**Glycine max V-type proton ATPase subunit (LOC100780773) [I1L5Z7]**

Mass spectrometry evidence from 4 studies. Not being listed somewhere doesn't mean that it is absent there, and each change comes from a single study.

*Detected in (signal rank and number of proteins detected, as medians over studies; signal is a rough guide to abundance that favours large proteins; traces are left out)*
- leaf: no. 800 of 7200 (1 study)
- root: no. 870 of 5500 (1 study)
- radicle: no. 1400 of 3100 (1 study)
- alternative protein food: no. 1600 of 4300 (1 study)